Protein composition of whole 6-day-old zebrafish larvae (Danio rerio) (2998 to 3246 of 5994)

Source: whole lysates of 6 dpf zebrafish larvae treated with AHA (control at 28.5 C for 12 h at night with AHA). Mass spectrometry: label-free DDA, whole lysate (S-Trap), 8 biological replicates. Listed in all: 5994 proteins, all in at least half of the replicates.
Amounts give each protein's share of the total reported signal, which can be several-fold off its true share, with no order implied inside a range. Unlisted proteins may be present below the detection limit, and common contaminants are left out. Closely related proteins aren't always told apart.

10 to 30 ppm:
{"symbol": "A0A2R8Q6P3", "description": "Ig-like domain-containing protein"}
{"symbol": "abi1", "description": "Abl-interactor 1a"}
{"symbol": "acanb", "description": "Aggrecan b"}
{"symbol": "acin1a", "description": "Apoptotic chromatin condensation inducer 1a"}
{"symbol": "ada2a", "description": "Adenosine deaminase"}
{"symbol": "adprh", "description": "ADP-ribosylarginine hydrolase"}
{"symbol": "adrbk2", "description": "G protein-coupled receptor kinase"}
{"symbol": "aldocl", "description": "Fructose-bisphosphate aldolase"}
{"symbol": "ampd3", "description": "AMP deaminase"}
{"symbol": "ank1b", "description": "Ankyrin 1, erythrocytic b"}
{"symbol": "arcn1", "description": "Coatomer subunit delta"}
{"symbol": "arfgap2", "description": "ADP-ribosylation factor GTPase-activating protein 2"}
{"symbol": "ARG2", "description": "Arginase"}
{"symbol": "arl6", "description": "ADP-ribosylation factor-like protein 6"}
{"symbol": "atl2", "description": "Atlastin GTPase 2"}
{"symbol": "atrxl", "description": "ATP-dependent helicase ATRX"}
{"symbol": "bag6", "description": "BCL2-associated athanogene 6"}
{"symbol": "bcl2l", "description": "BCL2-like 1"}
{"symbol": "bop1", "description": "Ribosome biogenesis protein BOP1"}
{"symbol": "bZ1M12.3", "description": "Junctophilin"}
{"symbol": "bzw2", "description": "eIF5-mimic protein 1"}
{"symbol": "c6orf55", "description": "Vesicle (multivesicular body)-trafficking 1"}
{"symbol": "camk1b", "description": "Calcium/calmodulin-dependent protein kinase Ib"}
{"symbol": "caprin", "description": "Cell cycle-associated protein 1a"}
{"symbol": "cb241", "description": "Phosphoglycolate phosphatase"}
{"symbol": "cb348", "description": "Fras1-related extracellular matrix 3"}
{"symbol": "cb363", "description": "Polypyrimidine tract-binding protein 1b"}
{"symbol": "cb410", "description": "pre-rRNA processing protein FTSJ3"}
{"symbol": "cb479", "description": "Procollagen-lysine 5-dioxygenase"}
{"symbol": "cb969", "description": "CD99 antigen-like protein 2"}
{"symbol": "cenpa", "description": "Histone H3-like centromeric protein A"}
{"symbol": "chid1", "description": "Chitinase domain-containing protein 1"}
{"symbol": "cisd2", "description": "CDGSH iron-sulfur domain-containing protein 2"}
{"symbol": "clasp2", "description": "CLIP-associating protein 2"}
{"symbol": "clic5b", "description": "Chloride intracellular channel protein"}
{"symbol": "clip1a", "description": "CAP-GLY domain-containing linker protein 1a"}
{"symbol": "cnn1b", "description": "Calponin"}
{"symbol": "coa7", "description": "Cytochrome c oxidase assembly factor 7"}
{"symbol": "comtb", "description": "Catechol O-methyltransferase B"}
{"symbol": "coq7", "description": "5-demethoxyubiquinone hydroxylase, mitochondrial"}
{"symbol": "crat", "description": "Carnitine O-acetyltransferase b"}
{"symbol": "creb1", "description": "Creb1 protein"}
{"symbol": "cry-dash", "description": "Cryptochrome DASH"}
{"symbol": "crygm2b", "description": "Crystallin, gamma M2c"}
{"symbol": "cthl", "description": "Cystathionine gamma-lyase"}
{"symbol": "cyp27a2", "description": "Si:ch211-113j14.1"}
{"symbol": "cyp2j22", "description": "Cytochrome P450, family 2, subfamily P, polypeptide 9"}
{"symbol": "cyp3c1l2", "description": "Cytochrome P450, family 3, subfamily c, polypeptide 3"}
{"symbol": "cyth2", "description": "Si:dkey-283b15.4"}
{"symbol": "dap3", "description": "Death-associated protein 3"}
{"symbol": "ddx27", "description": "RNA helicase"}
{"symbol": "dhfr", "description": "Dihydrofolate reductase"}
{"symbol": "dis3", "description": "DIS3 exosome endoribonuclease and 3'-5' exoribonuclease"}
{"symbol": "dlg4a", "description": "Discs, large homolog 4a (Drosophila)"}
{"symbol": "dnaja2b", "description": "DnaJ heat shock protein family (Hsp40) member A2b"}
{"symbol": "dnajc2", "description": "DnaJ homolog subfamily C member 2"}
{"symbol": "dnajc9", "description": "DnaJ (Hsp40) homolog, subfamily C, member 9"}
{"symbol": "dync1i2a", "description": "Dynein, cytoplasmic 1, intermediate chain 2a"}
{"symbol": "elmod2", "description": "ELMO/CED-12 domain-containing 2"}
{"symbol": "esyt1b", "description": "Extended synaptotagmin-like protein 1b"}
{"symbol": "etnppl", "description": "Ethanolamine-phosphate phospho-lyase"}
{"symbol": "exosc4", "description": "Exosome component 4"}
{"symbol": "fa56f11", "description": "Lysosomal-associated membrane protein 1b"}
{"symbol": "fabp7b", "description": "Brain-type fatty acid-binding protein b"}
{"symbol": "faf2", "description": "Fas-associated factor family member 2"}
{"symbol": "fam129bb", "description": "Niban apoptosis regulator 2b"}
{"symbol": "fasn", "description": "3-hydroxyacyl-[acyl-carrier-protein] dehydratase"}
{"symbol": "fb01d07", "description": "Signal sequence receptor subunit gamma"}
{"symbol": "fb11g07", "description": "6-phosphogluconolactonase"}
{"symbol": "fb16e03", "description": "Nuclear transcription factor Y subunit"}
{"symbol": "fb34c06", "description": "Ash2-like, histone lysine methyltransferase complex subunit"}
{"symbol": "fb49c02", "description": "YTH N(6)-methyladenosine RNA-binding protein 1"}
{"symbol": "fb98f01", "description": "Nuclear transcription factor Y, gamma"}
{"symbol": "fc03h03", "description": "LIM domain 7a"}
{"symbol": "fc20f09", "description": "IQ motif-containing GTPase-activating protein 2"}
{"symbol": "fe38f01", "description": "Golgi-associated PDZ and coiled-coil motif-containing"}
{"symbol": "fermt1", "description": "Fermitin family member 1"}
{"symbol": "fi34f05", "description": "Hepatocyte growth factor-regulated tyrosine kinase substrate"}
{"symbol": "fip1l1b", "description": "FIP1-like 1 protein"}
{"symbol": "galc", "description": "Galactocerebrosidase"}
{"symbol": "gga1", "description": "Golgi-associated, gamma adaptin ear-containing, ARF-binding protein 1"}
{"symbol": "gpx7", "description": "Glutathione peroxidase"}
{"symbol": "gtpbp4", "description": "Nucleolar GTP-binding protein 1"}
{"symbol": "hnmt", "description": "Histamine N-methyltransferase"}
{"symbol": "hspa14", "description": "Heat shock 70 kDa protein 14"}
{"symbol": "htt", "description": "Huntingtin"}
{"symbol": "hyi", "description": "Putative hydroxypyruvate isomerase"}
{"symbol": "id:ibd2077", "description": "ADP-ribosylation factor-interacting protein 1 (arfaptin 1)"}
{"symbol": "id:ibd2798", "description": "ENAH actin regulator"}
{"symbol": "im:6903440", "description": "ATP-binding cassette, sub-family G (WHITE), member 2c"}
{"symbol": "im:7038378", "description": "Zgc:100868"}
{"symbol": "im:7136989", "description": "Cellular retinoic acid-binding protein 2, b"}
{"symbol": "im:7137515", "description": "Rbx1 protein"}
{"symbol": "im:7138234", "description": "Pre-B-cell leukemia homeobox-interacting protein 1b"}
{"symbol": "im:7143343", "description": "DNA helicase"}
{"symbol": "im:7155372", "description": "Rho guanine nucleotide exchange factor (GEF) 1b"}
{"symbol": "khdrbs3", "description": "Uncharacterized protein"}
{"symbol": "kng1", "description": "Kininogen 1"}
{"symbol": "Kns2", "description": "Kinesin light chain"}
{"symbol": "lamp2", "description": "Lysosomal-associated membrane protein 2"}
{"symbol": "lipf", "description": "Lipase"}
{"symbol": "LOC100536187", "description": "Si:dkey-167k11.5"}
{"symbol": "LOC101348008", "description": "Splicing factor 3B"}
{"symbol": "LOC101357066", "description": "Protein transport protein Sec61 subunit gamma"}
{"symbol": "LOC567531", "description": "LOC567531 protein"}
{"symbol": "lpin2", "description": "Phosphatidate phosphatase"}
{"symbol": "lratb.2", "description": "Lecithin retinol acyltransferase b, tandem duplicate 2"}
{"symbol": "lztfl1", "description": "Leucine zipper transcription factor-like protein 1"}
{"symbol": "map2k4A", "description": "Mitogen-activated protein kinase kinase 4A"}
{"symbol": "mapkapk2", "description": "Non-specific serine/threonine protein kinase"}
{"symbol": "mark2b", "description": "Non-specific serine/threonine protein kinase"}
{"symbol": "mbd3b", "description": "Methyl-CpG-binding domain protein 3b"}
{"symbol": "micu1", "description": "Calcium uptake protein 1, mitochondrial"}
{"symbol": "mp:zf637-1-000918", "description": "U2 snRNP-associated SURP domain-containing"}
{"symbol": "mreg", "description": "Melanoregulin"}
{"symbol": "mrps22", "description": "Mitochondrial ribosomal protein S22"}
{"symbol": "mrps5", "description": "Mitochondrial ribosomal protein S5"}
{"symbol": "msi1b", "description": "Musashi RNA-binding protein 1"}
{"symbol": "mydgf", "description": "Myeloid-derived growth factor"}
{"symbol": "myo18ab", "description": "Myosin XVIIIAb"}
{"symbol": "naa25", "description": "N-alpha-acetyltransferase 25, NatB auxiliary subunit"}
{"symbol": "naa40", "description": "N-alpha-acetyltransferase 40"}
{"symbol": "ncx1n", "description": "Sodium/calcium exchanger 1 isoform b"}
{"symbol": "nefla", "description": "Neurofilament, light polypeptide a"}
{"symbol": "nt5c1bb", "description": "5'-nucleotidase, cytosolic IB b"}
{"symbol": "nucb1", "description": "Nucleobindin-1"}
{"symbol": "nup160", "description": "Nucleoporin 160"}
{"symbol": "nup58", "description": "Nucleoporin 58"}
{"symbol": "nxf1", "description": "Nuclear RNA export factor 1"}
{"symbol": "osgep", "description": "tRNA N6-adenosine threonylcarbamoyltransferase"}
{"symbol": "pacsin1b", "description": "Protein kinase C and casein kinase substrate in neurons protein 1"}
{"symbol": "pam", "description": "Peptidylglycine alpha-amidating monooxygenase"}
{"symbol": "parga", "description": "Poly(ADP-ribose) glycohydrolase"}
{"symbol": "pctp", "description": "Phosphatidylcholine transfer protein"}
{"symbol": "pdcl3", "description": "Phosducin-like protein 3"}
{"symbol": "pdlim5b", "description": "PDZ and LIM domain 5b"}
{"symbol": "pfkmb", "description": "ATP-dependent 6-phosphofructokinase"}
{"symbol": "phf2", "description": "Lysine-specific demethylase phf2"}
{"symbol": "picalmb", "description": "Phosphatidylinositol-binding clathrin assembly protein b"}
{"symbol": "Plcbeta3", "description": "1-phosphatidylinositol 4,5-bisphosphate phosphodiesterase"}
{"symbol": "plcd3a", "description": "1-phosphatidylinositol 4,5-bisphosphate phosphodiesterase delta-3-A"}
{"symbol": "plpp3", "description": "Phospholipid phosphatase 3"}
{"symbol": "plxna1a", "description": "Plexin A1a"}
{"symbol": "ppfibp2a", "description": "PPFIA-binding protein 2a"}
{"symbol": "ppil3", "description": "Peptidyl-prolyl cis-trans isomerase"}
{"symbol": "ppp1r12a", "description": "Protein phosphatase 1 regulatory subunit"}
{"symbol": "ppp4cb", "description": "Serine/threonine-protein phosphatase 4 catalytic subunit B"}
{"symbol": "pqbp1l", "description": "Polyglutamine tract-binding protein 1"}
{"symbol": "prkacb", "description": "cAMP-dependent protein kinase"}
{"symbol": "prom1b", "description": "Prominin 1 b"}
{"symbol": "prpf38b", "description": "Pre-mRNA-splicing factor 38B"}
{"symbol": "psma6a", "description": "Proteasome subunit alpha type"}
{"symbol": "ptk7a", "description": "Protein tyrosine kinase 7a"}
{"symbol": "pudp", "description": "Pseudouridine 5'-phosphatase"}
{"symbol": "rab43", "description": "ISY1-splicing factor homolog"}
{"symbol": "rbbp5", "description": "Retinoblastoma-binding protein 5"}
{"symbol": "rbm28", "description": "RNA-binding motif protein 28"}
{"symbol": "rdh1", "description": "Retinol dehydrogenase 1"}
{"symbol": "rdh20", "description": "Retinol dehydrogenase 20"}
{"symbol": "rds4", "description": "Peripherin 2b (retinal degeneration, slow)"}
{"symbol": "rhot1a", "description": "Mitochondrial Rho GTPase 1-A"}
{"symbol": "rp2", "description": "Protein XRP2"}
{"symbol": "rrp12", "description": "Ribosomal RNA-processing 12 homolog"}
{"symbol": "rtn8", "description": "Reticulon"}
{"symbol": "sbds", "description": "Ribosome maturation protein SBDS"}
{"symbol": "sccpdhb", "description": "Saccharopine dehydrogenase b"}
{"symbol": "sco1", "description": "Synthesis of cytochrome C oxidase 1"}
{"symbol": "scrib", "description": "Protein scribble homolog"}
{"symbol": "scrn3", "description": "Secernin-3"}
{"symbol": "selenof", "description": "Selenoprotein F"}
{"symbol": "selenow", "description": "Selenoprotein W"}
{"symbol": "serpina7", "description": "Serpin peptidase inhibitor, clade A (alpha-1 antiproteinase, antitrypsin), member 7"}
{"symbol": "si:ch211-101n13.9", "description": "Galectin"}
{"symbol": "si:ch211-106j24.1", "description": "Aminopeptidase"}
{"symbol": "si:ch211-122f10.4", "description": "Carboxypeptidase"}
{"symbol": "si:ch211-155i15.2", "description": "Cytochrome P450, family 2, subfamily K, polypeptide16"}
{"symbol": "si:ch211-195e19.1", "description": ""}
{"symbol": "si:ch211-210c8.6", "description": ""}
{"symbol": "si:ch211-236h17.3", "description": "Solute carrier family 41 member"}
{"symbol": "si:ch211-244c8.4", "description": "Si:ch211-244c8.4"}
{"symbol": "si:ch211-272n13.7", "description": ""}
{"symbol": "si:ch211-278a6.1", "description": ""}
{"symbol": "si:ch211-281g13.3", "description": "Collagen, type XVII, alpha 1a"}
{"symbol": "si:ch211-67f24.10", "description": "L-2-hydroxyglutarate dehydrogenase"}
{"symbol": "si:ch73-12o23.1", "description": ""}
{"symbol": "si:ch73-199g24.2", "description": "Peptidylprolyl isomerase"}
{"symbol": "si:ch73-52e5.1", "description": "Protein THEM6"}
{"symbol": "si:dkey-29p10.4", "description": "Si:dkey-29p10.4"}
{"symbol": "si:dkey-57a22.15", "description": "Si:dkey-57a22.15"}
{"symbol": "si:dkey-87o1.2", "description": "Si:dkey-87o1.2"}
{"symbol": "si:dkeyp-93h6.2", "description": "Non-specific serine/threonine protein kinase"}
{"symbol": "slc44a1a", "description": "Solute carrier family 44 member 1a"}
{"symbol": "snx2", "description": "Sorting nexin 2"}
{"symbol": "snx4", "description": "Sorting nexin 4"}
{"symbol": "snx5", "description": "Sorting nexin"}
{"symbol": "srpr", "description": "SRP receptor subunit alpha"}
{"symbol": "stac3", "description": "SH3 and cysteine-rich domain-containing protein 3"}
{"symbol": "stat6", "description": "Signal transducer and activator of transcription"}
{"symbol": "stmn1a", "description": "Stathmin"}
{"symbol": "stxbp1a", "description": "Syntaxin-binding protein 1a"}
{"symbol": "stxbp2", "description": "Syntaxin-binding protein 2"}
{"symbol": "syngr1", "description": "Synaptogyrin"}
{"symbol": "Tbeta-a", "description": "Thymosin beta"}
{"symbol": "tecrem", "description": "Regulator of complement activation group 2 gene 1"}
{"symbol": "tm9sf2", "description": "Transmembrane 9 superfamily member"}
{"symbol": "tma16", "description": "Translation machinery-associated protein 16"}
{"symbol": "tmem14c", "description": "Transmembrane protein 14Ca"}
{"symbol": "tmem214", "description": "Transmembrane protein 214"}
{"symbol": "trappc4", "description": "Trafficking protein particle complex subunit"}
{"symbol": "trmt2a", "description": "tRNA methyltransferase 2 homolog A"}
{"symbol": "trub1", "description": "TruB pseudouridine (psi) synthase family member 1"}
{"symbol": "tyr", "description": "Tyrosinase"}
{"symbol": "ubfd1", "description": "Ubiquitin family domain-containing 1"}
{"symbol": "ugt1a7", "description": "UDP-glucuronosyltransferase"}
{"symbol": "ugt2a2", "description": "UDP-glucuronosyltransferase"}
{"symbol": "uqcc2", "description": "Ubiquinol-cytochrome-c reductase complex assembly factor 2"}
{"symbol": "uqcc3", "description": "Ubiquinol-cytochrome-c reductase complex assembly factor 3"}
{"symbol": "usp24", "description": "Ubiquitin-specific peptidase 24"}
{"symbol": "vps13a", "description": "Vacuolar protein sorting 13 homolog A"}
{"symbol": "vps26a", "description": "Vacuolar protein sorting-associated protein 26A"}
{"symbol": "vwa8", "description": "von Willebrand factor A domain-containing 8"}
{"symbol": "wdr12", "description": "Ribosome biogenesis protein wdr12"}
{"symbol": "wdr26", "description": "WD repeat-containing protein 26"}
{"symbol": "wdr70", "description": "WD_REPEATS_REGION domain-containing protein"}
{"symbol": "wu:fa18g06", "description": "Cytochrome c oxidase assembly homolog 15 (yeast)"}
{"symbol": "wu:fa94d09", "description": "Protein kinase, AMP-activated, gamma 1 non-catalytic subunit"}
{"symbol": "wu:fb19g02", "description": "Dipeptidyl-peptidase 7"}
{"symbol": "wu:fb69g03", "description": "Ankyrin repeat and FYVE domain-containing 1"}
{"symbol": "wu:fi14g04", "description": "Phosphoribosyl pyrophosphate synthetase-associated protein 2"}
{"symbol": "xdh", "description": "Xanthine dehydrogenase"}
{"symbol": "ylpm1", "description": "YLP motif-containing 1"}
{"symbol": "zbtb8os", "description": "Protein archease"}
{"symbol": "zgc:101569", "description": ""}
{"symbol": "zgc:101614", "description": "Guanine nucleotide-binding protein (G protein), beta polypeptide 4b"}
{"symbol": "zgc:101704", "description": "Cell adhesion molecule 4"}
{"symbol": "zgc:103551", "description": "39S ribosomal protein L17, mitochondrial"}
{"symbol": "zgc:110617", "description": "GMP reductase"}
{"symbol": "zgc:110715", "description": "Troponin I type 2b (skeletal, fast), tandem duplicate 1"}
{"symbol": "zgc:114114", "description": "Mitochondrial ribosomal protein L44"}
{"symbol": "zgc:153566", "description": "GABA(A) receptor subunit alpha-1"}
{"symbol": "zgc:154046", "description": "Carnitine O-acetyltransferase"}
{"symbol": "zgc:158327", "description": "Spectrin repeat-containing, nuclear envelope family member 3"}
{"symbol": "zgc:172051", "description": "Zgc:172051"}
{"symbol": "zgc:172149", "description": "ATP-binding cassette, sub-family B (MDR/TAP), member 4"}
{"symbol": "zgc:76963", "description": "Cytochrome b5 type B"}
{"symbol": "zgc:77793", "description": "HEAT repeat-containing 3"}
{"symbol": "zgc:92292", "description": "Chymotrypsin-like"}
{"symbol": "zgc:92666", "description": "GTPase-activating protein and VPS9 domains 1"}
{"symbol": "zgc:92778", "description": "Pirin"}